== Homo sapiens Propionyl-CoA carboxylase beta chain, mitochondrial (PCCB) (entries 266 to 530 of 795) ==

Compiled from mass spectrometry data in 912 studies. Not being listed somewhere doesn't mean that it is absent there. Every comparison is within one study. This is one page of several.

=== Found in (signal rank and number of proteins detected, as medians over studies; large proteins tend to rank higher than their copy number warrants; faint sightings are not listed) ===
- iPSC-derived retinal pigment epithelium  no. 2500 of 7600 (1 study)
- telencephalic organoids  no. 2200 of 5900 (1 study)
- nasal epithelium ALI culture  no. 1900 of 4300 (1 study)
- Huh7 cells (Homo sapiens with MERS coronavirus)  no. 2400 of 6900 (1 study)
- Mono-Mac-6 cells  no. 2200 of 6000 (1 study)
- KCNR cells  no. 2700 of 8700 (1 study)
- UM-UC-3 cells  no. 1600 of 3100 (1 study)
- granulosa cells  no. 1800 of 4000 (4 studies, 1100 to 2100)
- synovial fibroblasts  no. 2300 of 6000 (1 study)
- LUHMES cells  no. 2000 of 4700 (2 studies, 1800 to 2200)
- B cells  no. 2000 of 4900 (2 studies, 1300 to 2800)
- pericytes (Homo sapiens with Human immunodeficiency virus 1 with Severe acute respiratory syndrome coronavirus 2)  no. 2400 of 6500 (1 study)
- THP-1 cells  no. 2300 of 5900 (12 studies, middle half 1500 to 2700)
- BT-20 cells  no. 2700 of 8100 (1 study)
- SET-2 cells  no. 2300 of 5900 (1 study)
- H9 embryonic stem cells  no. 2000 of 4600 (1 study)
- glioblastoma tumor  no. 1700 of 3100 (1 study)
- appendix  no. 1300 of 2000 (1 study)
- liver endothelial cells  no. 2700 of 8400 (1 study)
- NCI-H1975 cells  no. 2600 of 7900 (1 study)
- HEL92.1.7 cells  no. 2300 of 5800 (1 study)
- pancreatic stellate cells  no. 2000 of 4200 (1 study)
- SK-BR-3 cells  no. 2300 of 5700 (2 studies, 1200 to 3300)
- A431 cells  no. 2700 of 8000 (2 studies, 2300 to 3000)
- SU.86.86 cells  no. 2700 of 7900 (1 study)
- ML-2 cells  no. 2300 of 5800 (1 study)
- T47D cells  no. 2100 of 4800 (7 studies, 900 to 2600)
- OKF6/TERT1 cells  no. 1900 of 4100 (1 study)
- olfactory mucosa  no. 1700 of 3300 (1 study)
- gastric cancer cell lines  no. 2600 of 7500 (1 study)
- KURAMOCHI cells  no. 2200 of 5100 (1 study)
- organotypic epidermis  no. 2500 of 6700 (1 study)
- A549-hACE2 cells  no. 2500 of 6700 (1 study)
- T24 cells  no. 2700 of 7700 (2 studies, 2600 to 2800)
- astrocytes  no. 2300 of 5600 (1 study)
- Caco-2 cells (Homo sapiens with Severe acute respiratory syndrome coronavirus 2)  no. 2200 of 5100 (4 studies, 1100 to 3300)
- CHLA-266 cells  no. 1600 of 2700 (1 study)
- germinal vesicle oocytes  no. 2400 of 6000 (1 study)
- PEO1 cells  no. 2400 of 6300 (1 study)
- CD8+ CAR-T cells  no. 2500 of 6400 (1 study)
- astrocytes (Homo sapiens with Human immunodeficiency virus 1 with Severe acute respiratory syndrome coronavirus 2)  no. 2300 of 5600 (1 study)
- cardiac endothelial cells  no. 2900 of 8400 (1 study)
- mammary epithelial and breast cancer cell lines  no. 2000 of 4300 (1 study)
- lung tumor  no. 2200 of 4700 (5 studies, 1500 to 2700)
- vertebra bone marrow  no. 2300 of 5400 (1 study)
- MCF7 and T47D cells  no. 2700 of 7400 (1 study)
- DLD-1 cells  no. 2400 of 5600 (6 studies, 1200 to 3700)
- A673 cells  no. 2500 of 6300 (1 study)
- SH-SY5Y cells  no. 2700 of 7500 (11 studies, middle half 2600 to 3100)
- SNU-423 cells  no. 2600 of 6600 (1 study)
- intestinal epithelial cell monolayers  no. 2300 of 5500 (1 study)
- astrocytes (Homo sapiens with Severe acute respiratory syndrome coronavirus 2)  no. 2400 of 5600 (1 study)
- A549-hACE2 cells (Homo sapiens with Severe acute respiratory syndrome coronavirus 2)  no. 2600 of 6700 (1 study)
- cholangiocytes  no. 2700 of 7500 (1 study)
- diffuse intrinsic pontine glioma cells  no. 2000 of 3800 (1 study)
- MV4-11 cells  no. 2600 of 6700 (5 studies, 450 to 2900)
- skin organoid epidermis  no. 2700 of 7100 (1 study)
- lung endothelial cells  no. 2900 of 8500 (1 study)
- peripheral blood mononuclear cells  no. 2500 of 6100 (4 studies, 800 to 3100)
- kidney endothelial cells  no. 3000 of 8500 (1 study)
- epithelium overlying fibroblastic foci  no. 1600 of 2500 (1 study)
- HT-1080 cells  no. 3000 of 8500 (2 studies)
- umbilical vein endothelial cells  no. 2600 of 6200 (2 studies, 2000 to 3100)
- CD34+ bone marrow cells  no. 2100 of 4100 (1 study)
- internal thoracic artery endothelial cells  no. 1800 of 3000 (1 study)
- Huh7 cells (Homo sapiens with SARS coronavirus)  no. 2600 of 6500 (1 study)
- A549-ACE2 cells  no. 2500 of 6000 (2 studies, 1900 to 3100)
- iPSC-derived podocytes  no. 1900 of 3400 (1 study)
- iPSC-derived myoblasts  no. 2500 of 5700 (1 study)
- SW1990 cells  no. 2700 of 7000 (1 study)
- OCI-AML2 cells  no. 2400 of 5200 (2 studies, 1600 to 3200)
- DKFZ-BT66 cells  no. 2500 of 5700 (1 study)
- iPSC-derived endothelial cells  no. 2700 of 6700 (1 study)
- aortic endothelial cells  no. 2600 of 6100 (2 studies, 2200 to 3000)
- HT-29 cells  no. 2900 of 7500 (5 studies, 2200 to 4900)
- blood outgrowth endothelial cells  no. 3000 of 8300 (1 study)
- MM6 cells  no. 2600 of 5900 (1 study)
- HCC1937 cells  no. 2100 of 4100 (1 study)
- hepatic stellate cells  no. 2700 of 6400 (1 study)
- cancer-associated fibroblasts  no. 2700 of 6700 (2 studies, 1700 to 3700)
- BLM cells  no. 2900 of 7700 (1 study)
- MEL202 R625G-DEG cells  no. 3000 of 7900 (1 study)
- skin  no. 2200 of 4500 (4 studies, 1700 to 2900)
- naive pluripotent stem cells  no. 2200 of 4300 (1 study)
- iPSC-derived cardiomyocyte differentiation culture  no. 2200 of 4400 (1 study)
- memory T cells  no. 2500 of 5500 (1 study)
- lymphoma cell lines  no. 3200 of 9100 (1 study)
- MOLM-13 cells  no. 2900 of 7600 (2 studies, 2900 to 3000)
- OVCAR-3 cells  no. 3100 of 8700 (2 studies, 2000 to 4300)
- endothelial colony forming cells  no. 3100 of 8300 (1 study)
- A2780 cells  no. 2900 of 7300 (3 studies, 2700 to 3700)
- embryoid bodies  no. 2300 of 4700 (1 study)
- SW480 cells  no. 2800 of 6900 (7 studies, 1600 to 3700)
- OECM-1 cells  no. 2800 of 6700 (1 study)
- AsPC-1 cells  no. 2500 of 5300 (2 studies)
- H460 cells  no. 2800 of 6500 (1 study)
- foreskin fibroblasts  no. 3300 of 9000 (1 study)
- A549-ACE2 cells (Homo sapiens with Severe acute respiratory syndrome coronavirus 2)  no. 2700 of 6000 (2 studies, 2100 to 3200)
- Huh7 cells  no. 3000 of 7400 (9 studies, middle half 2800 to 3400)
- MCF-7 cells  no. 2800 of 6600 (17 studies, middle half 1900 to 3400)
- LPS141 cells  no. 2800 of 6600 (1 study)
- U-87 MG cells  no. 3100 of 7900 (2 studies, 2500 to 3700)
- H4 cells  no. 2500 of 5100 (1 study)
- HLE-B3 cells  no. 2400 of 4600 (1 study)
- cervical squamous cell carcinoma cells  no. 2800 of 6300 (1 study)
- LS174T cells  no. 2700 of 6000 (1 study)
- SIG-M5 cells  no. 2700 of 5800 (1 study)
- brain endothelial cells  no. 3200 of 8500 (1 study)
- SaOS-2 cells  no. 2900 of 7000 (1 study)
- THP-1 macrophages  no. 2500 of 5200 (6 studies, 570 to 4100)
- cancer cell lines  no. 2900 of 6900 (2 studies, 2200 to 3700)
- UPMM3 cells  no. 2000 of 3200 (1 study)
- hepatocyte-like cells  no. 2000 of 3300 (1 study)
- RH36 cells  no. 2300 of 4300 (1 study)
- naive T cells  no. 2600 of 5400 (1 study)
- RD cells  no. 3100 of 7700 (2 studies, 2900 to 3400)
- tumor pericytes  no. 2700 of 5600 (1 study)
- fibroblasts (Homo sapiens with Human betaherpesvirus 5)  no. 3000 of 6900 (1 study)
- liver sinusoidal endothelial cells  no. 3000 of 6800 (1 study)
- GP2d cells  no. 2800 of 6200 (1 study)
- OV231 cells  no. 3100 of 7200 (1 study)
- melanoma  no. 2800 of 6100 (2 studies, 2700 to 3000)
- UPMM2 cells  no. 2000 of 3000 (1 study)
- HFFF2 cells  no. 3000 of 6700 (1 study)
- dermal microvascular endothelial cells  no. 3000 of 6700 (2 studies, 1500 to 4400)
- nasal mucosa  no. 2300 of 4000 (1 study)
- 22Rv1 cells  no. 2800 of 6000 (4 studies, 1600 to 3000)
- IGROV1 cells  no. 2600 of 5200 (1 study)
- LNCaP AI cells  no. 3000 of 6700 (1 study)
- Jurkat cells  no. 3200 of 7500 (8 studies, middle half 3000 to 3400)
- femoral artery  no. 2200 of 3600 (1 study)
- frontal lobe  no. 2000 of 3000 (1 study)
- HPAC cells  no. 2900 of 6100 (1 study)
- A549 cells (Homo sapiens with Human adenovirus C serotype 5)  no. 2800 of 5600 (1 study)
- AGS cells  no. 2700 of 5300 (3 studies, 2300 to 3500)
- trophectoderm-like cells  no. 3500 of 8600 (1 study)
- ARPE-19 cells  no. 3400 of 8300 (1 study)
- bone marrow mesenchymal stromal cells  no. 2600 of 4800 (2 studies, 2500 to 2700)
- anterior lens capsule  no. 2800 of 5500 (1 study)
- HUVEC  no. 3300 of 7500 (4 studies, 3100 to 3400)
- hepatic progenitor cells  no. 2200 of 3400 (1 study)
- MUTZ-3 cells  no. 2400 of 4200 (1 study)
- A549 cells  no. 3100 of 6900 (21 studies, middle half 2400 to 3300)
- patient-derived glioblastoma cells  no. 2400 of 4100 (1 study)
- articular chondrocytes  no. 3200 of 7200 (1 study)
- coronary artery endothelial cells  no. 2600 of 4800 (2 studies, 2300 to 2900)
- cultured cancer cells  no. 3500 of 8300 (1 study)
- MDA-MB-231-LM2 cells  no. 2800 of 5600 (1 study)
- MDA-MB-415 cells  no. 2400 of 4000 (1 study)
- lung microvascular endothelial cells  no. 2600 of 4600 (1 study)
- 1321N1 cells  no. 4000 of 11000 (1 study)
- PL-21 cells  no. 2900 of 5700 (1 study)
- Ishikawa cells  no. 3200 of 6800 (1 study)
- KM12 cells  no. 2900 of 5500 (2 studies, 2800 to 2900)
- neurons  no. 2900 of 5800 (1 study)
- H1299 cells  no. 3400 of 7500 (2 studies, 2800 to 4000)
- HEL cells  no. 2900 of 5500 (1 study)
- NB4 cells  no. 2700 of 4900 (2 studies, 2400 to 3100)
- keratinocytes  no. 2500 of 4300 (3 studies, 2100 to 2900)
- SK-OV-3 cells  no. 2400 of 3900 (2 studies, 1600 to 3300)
- Mast97 cells  no. 3700 of 8700 (1 study)
- SW620 cells  no. 3200 of 6800 (3 studies, 1900 to 3300)
- CD4+CCR6+ T cells  no. 2800 of 5000 (1 study)
- double-positive cells  no. 3000 of 5800 (1 study)
- colon cancer cells  no. 3100 of 6100 (1 study)
- HCT116 cells  no. 3200 of 6700 (17 studies, middle half 2700 to 4000)
- SK-MEL-2 cells  no. 3500 of 8000 (1 study)
- acute myeloid leukemia cells  no. 2600 of 4300 (1 study)
- hESC-derived organoids  no. 3400 of 7200 (1 study)
- KG-1a cells  no. 3100 of 6000 (1 study)
- NCI-H2030 cells  no. 3100 of 6200 (1 study)
- SUM159PT cells  no. 3000 of 5600 (3 studies, 1900 to 3000)
- CD4+ CAR-T cells  no. 2800 of 5100 (1 study)
- THP-1 cells (Homo sapiens with Semliki Forest virus)  no. 2800 of 4900 (1 study)
- SW480 and SW620 cells  no. 2400 of 3700 (1 study)
- HFFF2 cells (Homo sapiens with Human betaherpesvirus 5)  no. 3300 of 6800 (1 study)
- Huh7 cells (Homo sapiens with Severe acute respiratory syndrome coronavirus 2)  no. 3500 of 7600 (1 study)
- mesangial cells  no. 3300 of 6800 (1 study)
- NBL-S cells  no. 2500 of 3900 (1 study)
- HEK293 cells  no. 3400 of 7100 (28 studies, middle half 2800 to 4000)
- OCI-AML5 cells  no. 3100 of 5900 (1 study)
- U2OS cells  no. 3400 of 7000 (8 studies, middle half 2900 to 3700)
- QBI-293 cells  no. 3400 of 7000 (1 study)
- CD4+ T cells  no. 3500 of 7700 (2 studies, 3200 to 3800)
- skin fibroblasts  no. 2600 of 4300 (4 studies, 1600 to 3600)
- prostate cancer cells  no. 3400 of 7100 (3 studies, 820 to 3800)
- A-498 cells  no. 3500 of 7400 (1 study)
- PC-3 cells  no. 3500 of 7200 (6 studies, 2300 to 4100)
- MIA PaCa-2 cells  no. 3400 of 6800 (5 studies, 1700 to 4400)
- Burkitt lymphoma tumor  no. 2800 of 4900 (1 study)
- A375 cells  no. 3400 of 7100 (4 studies, 2900 to 5500)
- head and neck squamous cell carcinoma tumor  no. 3900 of 9200 (1 study)
- oral squamous cell carcinoma  no. 2800 of 4600 (1 study)
- OCI-AML3 cells  no. 2700 of 4300 (3 studies, 1200 to 3500)
- KG-1 cells  no. 3200 of 6000 (1 study)
- iPSC-derived astrocytes (Homo sapiens with JC polyomavirus)  no. 3600 of 7600 (1 study)
- Calu-3 cells  no. 3600 of 7400 (2 studies, 3200 to 4000)
- SK-MEL-28 cells  no. 4300 of 11000 (1 study)
- HSMM-C3 cells  no. 2700 of 4100 (1 study)
- HMC3 cells  no. 3800 of 8100 (2 studies, 2400 to 5200)
- HaCaT cells  no. 3800 of 8400 (3 studies, 3700 to 3900)
- DKFZ-BT40 cells  no. 3200 of 5600 (1 study)
- low-grade serous ovarian carcinoma cell lines  no. 3100 of 5500 (1 study)
- RCC4 cells  no. 3400 of 6300 (1 study)
- urothelial cells (Homo sapiens with BK polyomavirus)  no. 3700 of 7500 (1 study)
- brain microvascular endothelial cells  no. 3400 of 6500 (2 studies, 3000 to 3900)
- MM.1S cells  no. 3300 of 5900 (7 studies, 1800 to 3600)
- mesenchymal stem cells  no. 3500 of 6900 (2 studies, 3500 to 3600)
- urothelial cells  no. 3700 of 7500 (1 study)
- SKM-1 cells  no. 3300 of 6000 (1 study)
- MAST109 cells  no. 4000 of 8700 (1 study)
- HCCLM3 cells  no. 3300 of 5800 (1 study)
- BT-549 cells  no. 3600 of 7000 (3 studies, 2300 to 3700)
- MFM223 and MDA-MB-231 cells  no. 3600 of 6900 (1 study)
- 2-cell embryo  no. 3400 of 6100 (1 study)
- stem cell-derived islets  no. 3000 of 4700 (1 study)
- SK-N-BE(2) cells  no. 3500 of 6600 (2 studies, 3400 to 3700)
- RPTEC/TERT1 cells  no. 2800 of 4000 (1 study)
- myotubes  no. 3000 of 4800 (1 study)
- sperm  no. 3100 of 5000 (3 studies, 2600 to 3200)
- 293T cells  no. 3800 of 7600 (1 study)
- osteoblasts  no. 3700 of 7100 (1 study)
- HFF-1 cells  no. 3700 of 7200 (2 studies, 3300 to 4200)
- dermal lymphatic endothelial cells  no. 3000 of 4600 (1 study)
- HFFF-TERT fibroblasts (Homo sapiens with human cytomegalovirus)  no. 3400 of 5800 (1 study)
- UT-7 cells  no. 3400 of 5900 (1 study)
- HEK293T cells  no. 3800 of 7200 (19 studies, middle half 3200 to 3900)
- OVCAR-8 cells  no. 3500 of 6300 (2 studies, 3000 to 4100)
- HaCaT cells (Homo sapiens with Human alphaherpesvirus 1)  no. 3600 of 6600 (1 study)
- K562 cells  no. 3700 of 7000 (15 studies, middle half 2400 to 3900)
- osteosarcoma cells  no. 3700 of 7100 (1 study)
- pleura  no. 3300 of 5500 (1 study)
- giant cell tumor of bone cells  no. 3700 of 7000 (1 study)
- SD-1 cells  no. 3400 of 5700 (1 study)
- 293T cells (Homo sapiens with Severe acute respiratory syndrome coronavirus 2)  no. 3900 of 7600 (1 study)
- SK-MEL-147 cells  no. 4000 of 8000 (1 study)
- EOL-1 cells  no. 3400 of 5900 (1 study)
- HAP1 cells  no. 4000 of 7900 (4 studies, 3700 to 4300)
- WM239A cells  no. 3800 of 7200 (1 study)
- Capan-2 cells  no. 3200 of 4900 (1 study)
- dermal fibroblasts  no. 3600 of 6200 (4 studies, 3300 to 3900)
- HBEC3-KT cells  no. 3100 of 4600 (1 study)
- RPMI-8226 cells  no. 3600 of 6200 (2 studies, 2000 to 5200)
- IMR-90 cells  no. 4000 of 7500 (1 study)
- fibroblasts  no. 3900 of 7200 (2 studies, 3400 to 4400)
- bone marrow mesenchymal stem cells  no. 3900 of 7100 (1 study)
- CaOV3 cells  no. 3300 of 5000 (1 study)
- THP-1 macrophages (Homo sapiens with Vaccinia virus)  no. 3900 of 7200 (1 study)
- HMy2.C1R cells  no. 4100 of 7700 (1 study)
- K029A cells  no. 3800 of 6600 (1 study)
- EA.hy926 cells  no. 4200 of 7900 (2 studies, 4100 to 4200)
- Panc-1 cells  no. 3800 of 6600 (5 studies, 2500 to 4900)
- LX-2 cells  no. 4100 of 7300 (2 studies, 3400 to 4700)
- HCT-15 cells  no. 3500 of 5400 (1 study)
- Calu-3 cells (Homo sapiens with Severe acute respiratory syndrome coronavirus 2)  no. 4100 of 7400 (3 studies, 3400 to 4100)
- T-REx-293 cells  no. 4500 of 8900 (1 study)
- Merkel cell carcinoma xenograft tumor (Homo sapiens with Mus musculus)  no. 5000 of 11000 (1 study)
- ES-2 cells  no. 3300 of 4800 (1 study)
- PNT1A cells  no. 3500 of 5300 (1 study)
- 1BR3-hTERT cells  no. 4200 of 7400 (1 study)
- Panc 10.05 cells  no. 3600 of 5500 (1 study)
- glioma stem cells  no. 4500 of 8500 (2 studies, 4100 to 4900)
- HFF-1 cells (Homo sapiens with Human betaherpesvirus 5)  no. 3500 of 5100 (1 study)
- HEK293 Flp-In cells  no. 4500 of 8400 (1 study)
- COR-L24 cells  no. 4500 of 8500 (1 study)